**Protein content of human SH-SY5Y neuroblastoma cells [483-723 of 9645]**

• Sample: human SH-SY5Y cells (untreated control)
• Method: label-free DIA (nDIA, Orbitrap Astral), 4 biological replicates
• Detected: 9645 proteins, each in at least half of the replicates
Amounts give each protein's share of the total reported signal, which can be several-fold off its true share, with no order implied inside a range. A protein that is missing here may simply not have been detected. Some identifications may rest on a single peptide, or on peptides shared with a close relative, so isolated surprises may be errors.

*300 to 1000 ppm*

| gene name | accession | protein name |
| --- | --- | --- |
| ACAT2 | Q9BWD1 | Acetyl-CoA acetyltransferase, cytosolic |
| ACTR2 | P61160 | Actin-related protein 2 |
| ANXA6 | P08133 | Annexin A6 |
| ARPC2 | O15144 | Actin-related protein 2/3 complex subunit 2 |
| ATP6V1G1 | O75348 | V-type proton ATPase subunit G 1 |
| BCLAF1 | Q9NYF8 | Bcl-2-associated transcription factor 1 |
| CAPN1 | P07384 | Calpain-1 catalytic subunit |
| CAPRIN1 | Q14444 | Caprin-1 |
| CCAR2 | Q8N163 | Cell cycle and apoptosis regulator protein 2 |
| CRMP1 | Q14194 | Dihydropyrimidinase-related protein 1 |
| CTSD | P07339 | Cathepsin D |
| CYCS | P99999 | Cytochrome c |
| DDB1 | Q16531 | DNA damage-binding protein 1 |
| DDX17 | Q92841 | Probable ATP-dependent RNA helicase DDX17 |
| DHX15 | O43143 | ATP-dependent RNA helicase DHX15 |
| DNAJC9 | Q8WXX5 | DnaJ homolog subfamily C member 9 |
| DYNC1I2 | Q13409 | Cytoplasmic dynein 1 intermediate chain 2 |
| DYNLRB1 | Q9NP97 | Dynein light chain roadblock-type 1 |
| EIF3B | P55884 | Eukaryotic translation initiation factor 3 subunit B |
| EIF3C | Q99613 | Eukaryotic translation initiation factor 3 subunit C |
| EIF3F | O00303 | Eukaryotic translation initiation factor 3 subunit F |
| EIF4H | Q15056 | Eukaryotic translation initiation factor 4H |
| ELAVL3 | Q14576 | ELAV-like protein 3 |
| ESD | P10768 | S-formylglutathione hydrolase |
| EWSR1 | Q01844 | RNA-binding protein EWS |
| G3BP1 | Q13283 | Ras GTPase-activating protein-binding protein 1 |
| GTF2I | P78347 | General transcription factor II-I |
| H1-10 | Q92522 | Histone H1.10 |
| HPRT1 | P00492 | Hypoxanthine-guanine phosphoribosyltransferase |
| IQGAP1 | P46940 | Ras GTPase-activating-like protein IQGAP1 |
| ISOC1 | Q96CN7 | Isochorismatase domain-containing protein 1 |
| KPNA2 | P52292 | Importin subunit alpha-1 |
| LAP3 | P28838 | Cytosol aminopeptidase |
| LGALS1 | P09382 | Galectin-1 |
| LSM2 | Q9Y333 | U6 snRNA-associated Sm-like protein LSm2 |
| MACROH2A2 | Q9P0M6 | Core histone macro-H2A.2 |
| MAP4 | P27816 | Microtubule-associated protein 4 |
| MAT2A | P31153 | S-adenosylmethionine synthase isoform type-2 |
| MCM5 | P33992 | DNA replication licensing factor MCM5 |
| MCM7 | P33993 | DNA replication licensing factor MCM7 |
| MYL9 | P24844 | Myosin regulatory light polypeptide 9 |
| NARS1 | O43776 | Asparagine--tRNA ligase, cytoplasmic |
| NUDC | Q9Y266 | Nuclear migration protein nudC |
| NUDT21 | O43809 | Cleavage and polyadenylation specificity factor subunit 5 |
| NUDT5 | Q9UKK9 | ADP-sugar pyrophosphatase |
| PFN2 | P35080 | Profilin-2 |
| PIN4 | Q9Y237 | Peptidyl-prolyl cis-trans isomerase NIMA-interacting 4 |
| PSMA4 | P25789 | Proteasome subunit alpha type-4 |
| PSMC2 | P35998 | 26S proteasome regulatory subunit 7 |
| PSMC4 | P43686 | 26S proteasome regulatory subunit 6B |
| PSMC6 | P62333 | 26S proteasome regulatory subunit 10B |
| PSMD1 | Q99460 | 26S proteasome non-ATPase regulatory subunit 1 |
| PSMD14 | O00487 | 26S proteasome non-ATPase regulatory subunit 14 |
| PSME3 | P61289 | Proteasome activator complex subunit 3 |
| RAB5C | P51148 | Ras-related protein Rab-5C |
| RAP1B | P61224 | Ras-related protein Rap-1b |
| RBBP4 | Q09028 | Histone-binding protein RBBP4 |
| RBM14 | Q96PK6 | RNA-binding protein 14 |
| RCC2 | Q9P258 | Protein RCC2 |
| REEP5 | Q00765 | Receptor expression-enhancing protein 5 |
| RHOA | P61586 | Transforming protein RhoA |
| RPS23 | P62266 | Small ribosomal subunit protein uS12 |
| RPS28 | P62857 | Small ribosomal subunit protein eS28 |
| RSL1D1 | O76021 | Ribosomal L1 domain-containing protein 1 |
| RTCB | Q9Y3I0 | RNA-splicing ligase RtcB homolog |
| S100A10 | P60903 | Protein S100-A10 |
| SAR1A | Q9NR31 | Small COPII coat GTPase SAR1A |
| SAR1B | Q9Y6B6 | Small COPII coat GTPase SAR1B |
| SARNP | P82979 | SAP domain-containing ribonucleoprotein |
| SEPTIN7 | Q16181 | Septin-7 |
| SEPTIN9 | Q9UHD8 | Septin-9 |
| SF3A1 | Q15459 | Splicing factor 3A subunit 1 |
| SF3B2 | Q13435 | Splicing factor 3B subunit 2 |
| SF3B3 | Q15393 | Splicing factor 3B subunit 3 |
| SH3BGRL3 | Q9H299 | SH3 domain-binding glutamic acid-rich-like protein 3 |
| SNRPA | P09012 | U1 small nuclear ribonucleoprotein A |
| SRP9 | P49458 | Signal recognition particle 9 kDa protein |
| SRSF6 | Q13247 | Serine/arginine-rich splicing factor 6 |
| SUGT1 | Q9Y2Z0 | Protein SGT1 homolog |
| SUMO1 | P63165 | Small ubiquitin-related modifier 1 |
| TARDBP | Q13148 | TAR DNA-binding protein 43 |
| TOP1 | P11387 | DNA topoisomerase 1 |
| TXNDC17 | Q9BRA2 | Thioredoxin domain-containing protein 17 |
| TXNDC5 | Q8NBS9 | Thioredoxin domain-containing protein 5 |
| TXNL1 | O43396 | Thioredoxin-like protein 1 |
| U2SURP | O15042 | U2 snRNP-associated SURP motif-containing protein |
| UBE2I | P63279 | SUMO-conjugating enzyme UBC9 |
| UBE2M | P61081 | NEDD8-conjugating enzyme Ubc12 |
| UBQLN2 | Q9UHD9 | Ubiquilin-2 |
| UQCRC2 | P22695 | Cytochrome b-c1 complex subunit 2, mitochondrial |
| USP5 | P45974 | Ubiquitin carboxyl-terminal hydrolase 5 |
| VARS1 | P26640 | Valine--tRNA ligase |
| VAT1 | Q99536 | Synaptic vesicle membrane protein VAT-1 homolog |
| WDR1 | O75083 | WD repeat-containing protein 1 |
| YWHAH | Q04917 | 14-3-3 protein eta |

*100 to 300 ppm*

| symbol | accession | description |
| --- | --- | --- |
| ACTR3 | P61158 | Actin-related protein 3 |
| ADSS2 | P30520 | Adenylosuccinate synthetase isozyme 2 |
| AHNAK | Q09666 | Neuroblast differentiation-associated protein AHNAK |
| ALDH18A1 | P54886 | Delta-1-pyrroline-5-carboxylate synthase |
| ALDH9A1 | P49189 | 4-trimethylaminobutyraldehyde dehydrogenase |
| ANP32B | Q92688 | Acidic leucine-rich nuclear phosphoprotein 32 family member B |
| ARCN1 | P48444 | Coatomer subunit delta |
| ARPC5 | O15511 | Actin-related protein 2/3 complex subunit 5 |
| ASNS | P08243 | Asparagine synthetase [glutamine-hydrolyzing] |
| ATP5F1C | P36542 | ATP synthase F(1) complex subunit gamma, mitochondrial |
| ATP5PD | O75947 | ATP synthase peripheral stalk subunit d, mitochondrial |
| BCAP31 | P51572 | B-cell receptor-associated protein 31 |
| BSG | P35613 | Basigin |
| BZW1 | Q7L1Q6 | eIF5-mimic protein 2 |
| BZW2 | Q9Y6E2 | eIF5-mimic protein 1 |
| C1R | P00736 | Complement C1r subcomponent |
| CAD | P27708 | Multifunctional protein CAD |
| CAPZB | P47756 | F-actin-capping protein subunit beta |
| CBX1 | P83916 | Chromobox protein homolog 1 |
| CDC37 | Q16543 | Hsp90 co-chaperone Cdc37 |
| CHD4 | Q14839 | Chromodomain-helicase-DNA-binding protein 4 |
| CHMP4B | Q9H444 | Charged multivesicular body protein 4b |
| CIRBP | Q14011 | Cold-inducible RNA-binding protein |
| CLTA | P09496 | Clathrin light chain A |
| CMC2 | Q9NRP2 | COX assembly mitochondrial protein 2 homolog |
| CNDP2 | Q96KP4 | Cytosolic non-specific dipeptidase |
| CNIH4 | Q9P003 | Protein cornichon homolog 4 |
| CNN3 | Q15417 | Calponin-3 |
| COPA | P53621 | Coatomer subunit alpha |
| COPE | O14579 | Coatomer subunit epsilon |
| COPZ1 | P61923 | Coatomer subunit zeta-1 |
| CORO1B | Q9BR76 | Coronin-1B |
| COX5A | P20674 | Cytochrome c oxidase subunit 5A, mitochondrial |
| CSNK2A1 | P68400 | Casein kinase II subunit alpha |
| CTTN | Q14247 | Src substrate cortactin |
| DAD1 | P61803 | Dolichyl-diphosphooligosaccharide--protein glycosyltransferase subunit DAD1 |
| DDAH2 | O95865 | Putative hydrolase DDAH2 |
| DDT | P30046 | D-dopachrome decarboxylase |
| DDX1 | Q92499 | ATP-dependent RNA helicase DDX1 |
| DDX3X | O00571 | ATP-dependent RNA helicase DDX3X |
| DDX47 | Q9H0S4 | Probable ATP-dependent RNA helicase DDX47 |
| DDX50 | Q9BQ39 | ATP-dependent RNA helicase DDX50 |
| DLD | P09622 | Dihydrolipoyl dehydrogenase, mitochondrial |
| DNM1L | O00429 | Dynamin-1-like protein |
| DSTN | P60981 | Destrin |
| DTYMK | P23919 | Thymidylate kinase |
| ECHS1 | P30084 | Enoyl-CoA hydratase, mitochondrial |
| EEF1E1 | O43324 | Eukaryotic translation elongation factor 1 epsilon-1 |
| EIF2S1 | P05198 | Eukaryotic translation initiation factor 2 subunit 1 |
| EIF3D | O15371 | Eukaryotic translation initiation factor 3 subunit D |
| EIF3E | P60228 | Eukaryotic translation initiation factor 3 subunit E |
| EIF3J | O75822 | Eukaryotic translation initiation factor 3 subunit J |
| EIF5B | O60841 | Eukaryotic translation initiation factor 5B |
| ETF1 | P62495 | Eukaryotic peptide chain release factor subunit 1 |
| FABP5 | Q01469 | Fatty acid-binding protein 5 |
| FXR2 | P51116 | RNA-binding protein FXR2 |
| G6PD | P11413 | Glucose-6-phosphate 1-dehydrogenase |
| GLUD1 | P00367 | Glutamate dehydrogenase 1, mitochondrial |
| GM2A | P17900 | Ganglioside GM2 activator |
| GNAS | Q5JWF2 | Guanine nucleotide-binding protein G(s) subunit alpha isoforms XLas |
| GSPT1 | P15170 | Eukaryotic peptide chain release factor GTP-binding subunit ERF3A |
| HADHA | P40939 | Trifunctional enzyme subunit alpha, mitochondrial |
| HDAC1 | Q13547 | Histone deacetylase 1 |
| HDGFL2 | Q7Z4V5 | Hepatoma-derived growth factor-related protein 2 |
| HMGA1 | P17096 | High mobility group protein HMG-I/HMG-Y |
| HSD17B4 | P51659 | Peroxisomal multifunctional enzyme type 2 |
| HYOU1 | Q9Y4L1 | Hypoxia up-regulated protein 1 |
| IDI1 | Q13907 | Isopentenyl-diphosphate Delta-isomerase 1 |
| IGF2BP3 | O00425 | Insulin-like growth factor 2 mRNA-binding protein 3 |
| IPO7 | O95373 | Importin-7 |
| ITGB1 | P05556 | Integrin beta-1 |
| JPT2 | Q9H910 | Jupiter microtubule associated homolog 2 |
| KARS1 | Q15046 | Lysine--tRNA ligase |
| KIF5B | P33176 | Kinesin-1 heavy chain |
| LARS1 | Q9P2J5 | Leucine--tRNA ligase, cytoplasmic |
| LMAN2 | Q12907 | Vesicular integral-membrane protein VIP36 |
| LMNA | P02545 | Prelamin-A/C |
| LTA4H | P09960 | Leukotriene A-4 hydrolase |
| LUC7L2 | Q9Y383 | Putative RNA-binding protein Luc7-like 2 |
| MAP1LC3B2/MAP1LC3B | A6NCE7 | Microtubule-associated protein 1 light chain 3 beta 2 |
| MARS1 | P56192 | Methionine--tRNA ligase, cytoplasmic |
| MAT2B | Q9NZL9 | Methionine adenosyltransferase 2 subunit beta |
| ME2 | P23368 | NAD-dependent malic enzyme, mitochondrial |
| MGST1 | P10620 | Microsomal glutathione S-transferase 1 |
| MRPL12 | P52815 | Large ribosomal subunit protein bL12m |
| MRPS27 | Q92552 | Small ribosomal subunit protein mS27 |
| MYL12B/MYL12A | O14950 | Myosin regulatory light chain 12B |
| NOLC1 | Q14978 | Nucleolar and coiled-body phosphoprotein 1 |
| NUMA1 | Q14980 | Nuclear mitotic apparatus protein 1 |
| PDCD5 | O14737 | Programmed cell death protein 5 |
| PDHA1 | P08559 | Pyruvate dehydrogenase E1 component subunit alpha, somatic form, mitochondrial |
| PFAS | O15067 | Phosphoribosylformylglycinamidine synthase |
| PFDN6 | O15212 | Prefoldin subunit 6 |
| PITPNB | P48739 | Phosphatidylinositol transfer protein beta isoform |
| PPAT | Q06203 | Amidophosphoribosyltransferase |
| PPIH | O43447 | Peptidyl-prolyl cis-trans isomerase H |
| PPM1G | O15355 | Protein phosphatase 1G |
| PPP1CB | P62140 | Serine/threonine-protein phosphatase PP1-beta catalytic subunit |
| PSIP1 | O75475 | PC4 and SFRS1-interacting protein |
| PSMA7 | O14818 | Proteasome subunit alpha type-7 |
| PSMB4 | P28070 | Proteasome subunit beta type-4 |
| PSMD7 | P51665 | 26S proteasome non-ATPase regulatory subunit 7 |
| PTBP2 | Q9UKA9 | Polypyrimidine tract-binding protein 2 |
| PYGM | P11217 | Glycogen phosphorylase, muscle form |
| QARS1 | P47897 | Glutamine--tRNA ligase |
| RANBP1 | P43487 | Ran-specific GTPase-activating protein |
| RFC4 | P35249 | Replication factor C subunit 4 |
| RHEBL1 | Q8TAI7 | GTPase RhebL1 |
| RNH1 | P13489 | Ribonuclease inhibitor |
| RPS27L | Q71UM5 | Ribosomal protein eS27-like |
| RPS6 | P62753 | Small ribosomal subunit protein eS6 |
| SARS1 | P49591 | Serine--tRNA ligase, cytoplasmic |
| SCAMP3 | O14828 | Secretory carrier-associated membrane protein 3 |
| SEPTIN2 | Q15019 | Septin-2 |
| SET | Q01105 | Protein SET |
| SF3A3 | Q12874 | Splicing factor 3A subunit 3 |
| SF3B6 | Q9Y3B4 | Splicing factor 3B subunit 6 |
| SFXN1 | Q9H9B4 | Sideroflexin-1 |
| SLC25A13 | Q9UJS0 | Electrogenic aspartate/glutamate antiporter SLC25A13, mitochondrial |
| SLC2A1 | P11166 | Solute carrier family 2, facilitated glucose transporter member 1 |
| SLIRP | Q9GZT3 | SRA stem-loop-interacting RNA-binding protein, mitochondrial |
| SMARCC1 | Q92922 | SWI/SNF complex subunit SMARCC1 |
| SNRPD2 | P62316 | Small nuclear ribonucleoprotein Sm D2 |
| SPTAN1 | Q13813 | Spectrin alpha chain, non-erythrocytic 1 |
| SPTBN2 | O15020 | Spectrin beta chain, non-erythrocytic 2 |
| SRRM2 | Q9UQ35 | Serine/arginine repetitive matrix protein 2 |
| SRSF10 | O75494 | Serine/arginine-rich splicing factor 10 |
| STOML2 | Q9UJZ1 | Stomatin-like protein 2, mitochondrial |
| TFRC | P02786 | Transferrin receptor protein 1 |
| TLN1 | Q9Y490 | Talin-1 |
| TOP2A | P11388 | DNA topoisomerase 2-alpha |
| TOP2B | Q02880 | DNA topoisomerase 2-beta |
| TPD52L2 | O43399 | Tumor protein D54 |
| TPM1 | P09493 | Tropomyosin alpha-1 chain |
| TPT1 | P13693 | Translationally-controlled tumor protein |
| TRA2B | P62995 | Transformer-2 protein homolog beta |
| TSN | Q15631 | Translin |
| TXNDC12 | O95881 | Thioredoxin domain-containing protein 12 |
| UBE2K | P61086 | Ubiquitin-conjugating enzyme E2 K |
| UFC1 | Q9Y3C8 | Ubiquitin-fold modifier-conjugating enzyme 1 |
| VAPB | O95292 | Vesicle-associated membrane protein-associated protein B/C |
| VCL | P18206 | Vinculin |
| VPS26A | O75436 | Vacuolar protein sorting-associated protein 26A |
| VPS35 | Q96QK1 | Vacuolar protein sorting-associated protein 35 |
| WARS1 | P23381 | Tryptophan--tRNA ligase, cytoplasmic |
| ZNF207 | O43670 | BUB3-interacting and GLEBS motif-containing protein ZNF207 |